**Mus musculus E3 ubiquitin-protein ligase HECTD1 (Hectd1) [Q69ZR2] (entries 1 to 177 of 355)**

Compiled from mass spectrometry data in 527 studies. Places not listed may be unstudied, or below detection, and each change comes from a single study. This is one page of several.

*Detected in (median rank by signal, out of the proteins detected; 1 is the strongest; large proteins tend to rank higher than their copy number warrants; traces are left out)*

  activated CD4+ T cells; no. 190 of 4600 (2 studies, 170 to 210)
  cortical astrocytes; no. 230 of 6500 (1 study)
  ML-1 cells; no. 280 of 7000 (1 study)
  B16-F10 cells; no. 300 of 7400 (1 study)
  MH22a cells; no. 290 of 6300 (1 study)
  E0771 cells; no. 480 of 6000 (1 study)
  NSC-34 cells; no. 500 of 6300 (1 study)
  Th17 cells; no. 520 of 6000 (1 study)
  N9 microglia; no. 600 of 6300 (1 study)
  B16 cells; no. 590 of 5600 (1 study)
  diaphragm; no. 630 of 6100 (1 study)
  embryo head; no. 740 of 7400 (1 study)
  induced regulatory T cells; no. 540 of 3800 (1 study)
  cortical neurons (Mus musculus with West Nile virus); no. 620 of 4800 (1 study)
  MII oocytes; no. 690 of 5200 (3 studies, 680 to 1200)
  anterior presomitic mesoderm; no. 850 of 7500 (1 study)
  posterior presomitic mesoderm; no. 850 of 7400 (1 study)
  somites; no. 860 of 7500 (1 study)
  primary neurons; no. 1000 of 9200 (1 study)
  thalamus; no. 1100 of 8800 (1 study)
  cytotoxic T cells; no. 940 of 6600 (5 studies, 870 to 1400)
  blood progenitor cells; no. 1100 of 8300 (1 study)
  lens fiber cells; no. 570 of 2300 (1 study)
  Th2 cells; no. 1000 of 7200 (2 studies, 600 to 1400)
  kidney glomerulus; no. 1200 of 8800 (1 study)
  activated B cells; no. 1200 of 7800 (2 studies, 1000 to 1300)
  LLC cells; no. 990 of 5500 (1 study)
  late 1-cell embryo; no. 980 of 5200 (2 studies, 760 to 1200)
  spinal cord neural stem cells; no. 1000 of 5400 (1 study)
  germinal vesicle oocytes; no. 840 of 3800 (2 studies, 820 to 850)
  B cells; no. 1100 of 6800 (2 studies, 280 to 2000)
  colon epithelial cells; no. 1100 of 6800 (3 studies, 1000 to 2400)
  lens; no. 770 of 3100 (2 studies, 580 to 950)
  glomeruli; no. 1500 of 9700 (1 study)
  neocortex; no. 1100 of 5100 (1 study)
  full-grown oocytes; no. 840 of 3200 (2 studies, 660 to 1000)
  late 2-cell embryo; no. 1100 of 5200 (2 studies, 830 to 1300)
  pericytes; no. 1100 of 5000 (1 study)
  mini-oocytes; no. 1200 of 6000 (1 study)
  lung adenocarcinoma cells; no. 1100 of 5500 (1 study)
  embryo; no. 1100 of 5400 (2 studies, 890 to 1400)
  head; no. 1200 of 5800 (1 study)
  lymph node T cells; no. 1300 of 7000 (1 study)
  muscle satellite cells; no. 830 of 2700 (1 study)
  γδT17 cells; no. 1300 of 6100 (1 study)
  lung fibroblasts; no. 1400 of 7100 (1 study)
  ovary; no. 1400 of 6900 (2 studies, 510 to 2400)
  Ba/F3 cells; no. 1200 of 4900 (3 studies, 1100 to 1300)
  iKras PDAC cells; no. 1300 of 5100 (1 study)
  spermatogonia; no. 1400 of 5900 (2 studies, 1200 to 1500)
  naive CD4+ T cells; no. 1200 of 4200 (2 studies, 790 to 1500)
  C2C12 cells; no. 1400 of 6100 (2 studies, 1100 to 1700)
  liver sinusoidal endothelial cells; no. 1500 of 6500 (1 study)
  immortalized macrophages; no. 1300 of 4900 (1 study)
  hepatocytes; no. 1600 of 7600 (3 studies, 870 to 4500)
  1-cell embryo; no. 840 of 2000 (2 studies, 810 to 870)
  4-cell embryo; no. 1100 of 3600 (2 studies, 910 to 1400)
  podocytes; no. 1400 of 5500 (2 studies, 820 to 2000)
  MutuDC cells; no. 1500 of 6400 (1 study)
  metaphase II oocytes; no. 790 of 1600 (1 study)
  NIH-3T3 cells; no. 1500 of 5300 (6 studies, 1100 to 2200)
  bone marrow inflammatory monocytes; no. 1600 of 6700 (1 study)
  T-cell blasts; no. 1300 of 4100 (1 study)
  lung tumor; no. 1500 of 5500 (1 study)
  heart left ventricle; no. 1300 of 4200 (3 studies, 760 to 1500)
  2-cell embryo; no. 900 of 1800 (2 studies, 890 to 900)
  testis; no. 1700 of 6600 (6 studies, 210 to 2600)
  T cells; no. 1700 of 6100 (3 studies, 1600 to 2600)
  CLU177 cells; no. 1400 of 4100 (1 study)
  embryonic fibroblasts; no. 1800 of 6400 (20 studies, middle half 1400 to 2100)
  bEnd.3 cells; no. 1600 of 5300 (2 studies, 1100 to 2200)
  left atrium; no. 1600 of 5300 (2 studies, 1100 to 2100)
  forebrain; no. 2000 of 7600 (1 study)
  MIN6 cells; no. 1700 of 5600 (2 studies, 1600 to 1800)
  right atrium; no. 1700 of 5500 (2 studies, 1200 to 2200)
  oocytes; no. 1100 of 2000 (7 studies, 290 to 3100)
  spinal cord stem cell cultures; no. 1600 of 4900 (1 study)
  primary myoblasts; no. 1800 of 6000 (1 study)
  cortical neurons; no. 1800 of 5800 (6 studies, 640 to 2900)
  muscle; no. 1400 of 3500 (2 studies)
  CD8+ T cells; no. 2000 of 6700 (11 studies, middle half 1300 to 2800)
  round spermatids; no. 2000 of 7000 (1 study)
  activated splenocytes; no. 1700 of 5000 (1 study)
  soleus muscle; no. 1700 of 4800 (5 studies, 1400 to 2500)
  fibroblasts; no. 1900 of 6400 (2 studies, 740 to 3100)
  preCFU-E bone marrow progenitors; no. 1600 of 4400 (1 study)
  reticulocytes; no. 1100 of 2000 (1 study)
  AML cells; no. 1800 of 5600 (1 study)
  nucleus accumbens; no. 1800 of 5400 (1 study)
  bone marrow; no. 2000 of 6200 (3 studies, 1700 to 2200)
  spinal cord macrophages; no. 2300 of 8400 (1 study)
  bone marrow-derived macrophages; no. 2000 of 6200 (8 studies, middle half 1000 to 3000)
  spleen; no. 2000 of 6600 (11 studies, middle half 1700 to 2700)
  tenocytes; no. 2000 of 6200 (1 study)
  gonadal white adipocytes; no. 2200 of 7600 (1 study)
  spleen B cells; no. 1900 of 5900 (2 studies, 1600 to 2300)
  blood myeloid cells; no. 2000 of 6000 (1 study)
  triceps brachii muscle; no. 1200 of 2000 (1 study)
  preosteoclasts; no. 2000 of 5600 (1 study)
  mast cells; no. 2100 of 6600 (1 study)
  embryonic stem cells; no. 1900 of 5200 (21 studies, middle half 1600 to 2600)
  heart; no. 1700 of 4300 (20 studies, middle half 1100 to 2000)
  cardiac outflow tract; no. 2100 of 6200 (1 study)
  midbrain; no. 1900 of 5100 (1 study)
  skin fibroblasts; no. 1900 of 5400 (1 study)
  lineage-negative bone marrow cells; no. 1700 of 4000 (1 study)
  liver; no. 1900 of 5300 (65 studies, middle half 1400 to 2600)
  heart infarct border zone; no. 1500 of 2900 (1 study)
  MPC3 cells; no. 1400 of 2500 (1 study)
  tibialis anterior muscle; no. 1500 of 3000 (1 study)
  Pfa1 cells; no. 1800 of 4100 (1 study)
  skeletal muscle; no. 1700 of 3700 (10 studies, middle half 790 to 2300)
  cardiomyocytes; no. 2100 of 5800 (2 studies, 860 to 3400)
  spermatocytes; no. 2300 of 7000 (1 study)
  muscle stem cells; no. 2300 of 6900 (1 study)
  retinal progenitor cells; no. 1900 of 4700 (1 study)
  pancreatic cancer cells; no. 2400 of 7100 (1 study)
  natural killer cells; no. 1900 of 4600 (2 studies, 1000 to 2900)
  cerebral cortex; no. 2300 of 6300 (7 studies, 960 to 2900)
  left ventricle; no. 2000 of 4800 (5 studies, 1400 to 2600)
  ileum; no. 2300 of 6100 (1 study)
  brown adipose tissue; no. 2100 of 5300 (4 studies, 1100 to 4000)
  cortical cultures; no. 1900 of 4200 (1 study)
  gastrocnemius muscle; no. 1800 of 3800 (4 studies, 1700 to 1800)
  paw skin; no. 2500 of 6900 (2 studies)
  oocytes and preimplantation embryos; no. 1500 of 2600 (1 study)
  cardiac endothelial cells; no. 1400 of 2100 (1 study)
  blastocyst; no. 2100 of 5100 (2 studies, 1600 to 2700)
  small cell lung cancer cells; no. 2300 of 5700 (1 study)
  epididymal white adipose tissue; no. 2400 of 6200 (3 studies, 2100 to 3000)
  brain; no. 2300 of 5900 (31 studies, middle half 2000 to 3000)
  subcutaneous adipose tissue; no. 2400 of 6200 (2 studies, 1800 to 3000)
  thoracic aorta; no. 2700 of 7900 (1 study)
  calvarial osteoblasts; no. 2100 of 4800 (1 study)
  TtT/GF cells; no. 1400 of 2000 (1 study)
  CT26 cells; no. 1400 of 2100 (1 study)
  alveolar macrophages; no. 2000 of 4000 (1 study)
  prefrontal cortex; no. 2300 of 5600 (4 studies, 1700 to 2900)
  pancreatic islets; no. 2700 of 7200 (4 studies, 1900 to 3500)
  astrocytes; no. 2600 of 6800 (2 studies, 1100 to 4100)
  right ventricle; no. 2200 of 4900 (3 studies, 1200 to 2300)
  preMegE bone marrow progenitors; no. 2000 of 4200 (1 study)
  immortalized bone marrow-derived macrophages; no. 2100 of 4400 (5 studies, 1500 to 3900)
  Neuro-2a cells; no. 2700 of 7200 (2 studies, 1200 to 4200)
  AML12 cells; no. 2000 of 4100 (3 studies, 1900 to 2300)
  pancreas; no. 2600 of 7000 (3 studies, 550 to 2800)
  proximal colon; no. 2500 of 5900 (1 study)
  colon epithelium (Mus musculus with Citrobacter rodentium); no. 2500 of 6300 (1 study)
  hippocampal neurons; no. 2800 of 7300 (2 studies, 2100 to 3500)
  dorsal root ganglion; no. 2900 of 7900 (3 studies, 2200 to 3900)
  distal colon; no. 2500 of 6000 (1 study)
  Pfa1 embryonic fibroblasts; no. 1700 of 2800 (1 study)
  bone marrow monocytes; no. 2100 of 4100 (1 study)
  calvaria; no. 2200 of 4600 (1 study)
  tail tendon; no. 1600 of 2300 (1 study)
  cortical cultures (Mus musculus with Human alphaherpesvirus 1); no. 2100 of 4100 (1 study)
  thymus; no. 3000 of 7800 (3 studies, 1600 to 3600)
  embryonic cerebral cortex; no. 2700 of 6200 (2 studies, 2300 to 3100)
  colon; no. 2900 of 7500 (5 studies, 1400 to 5000)
  kidney medullary cells; no. 2200 of 4200 (1 study)
  pre-B cells; no. 1900 of 3100 (1 study)
  femur; no. 2700 of 6200 (1 study)
  bone marrow pro/pre-B cells; no. 2200 of 4200 (1 study)
  KPK cells; no. 2100 of 3700 (1 study)
  hypothalamus; no. 2700 of 6200 (6 studies, 2000 to 3400)
  hippocampus; no. 2300 of 4500 (25 studies, middle half 2000 to 2700)
  pancreatic epithelial cells; no. 2600 of 5400 (1 study)
  visceral adipose tissue; no. 2800 of 6300 (2 studies, 2500 to 3000)
  Hepa 1-6 cells; no. 3100 of 7800 (1 study)
  kidney; no. 2700 of 5900 (16 studies, middle half 2100 to 3700)
  forearm bone; no. 2800 of 6400 (1 study)
  pelvis; no. 2800 of 6100 (1 study)
  naive CD8+ T cells; no. 2400 of 4700 (2 studies, 2400 to 2500)
  CD4+ T cells; no. 3000 of 7100 (7 studies, 880 to 3600)
  aorta; no. 2400 of 4400 (3 studies, 2300 to 3100)
  neural retina; no. 2800 of 6200 (2 studies, 2600 to 3000)
  quadriceps muscle; no. 2400 of 4700 (2 studies, 2100 to 2800)